# Macaca fascicularis EGM_01395, 60S ribosomal protein L36

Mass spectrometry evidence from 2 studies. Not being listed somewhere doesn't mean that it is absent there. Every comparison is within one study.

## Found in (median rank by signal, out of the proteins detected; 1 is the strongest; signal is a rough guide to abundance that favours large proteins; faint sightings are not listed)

• liver; #810 of 4300 (1 study)
• spinal cord; #2200 of 5200 (1 study)
• cerebral cortex; #2600 of 5300 (1 study)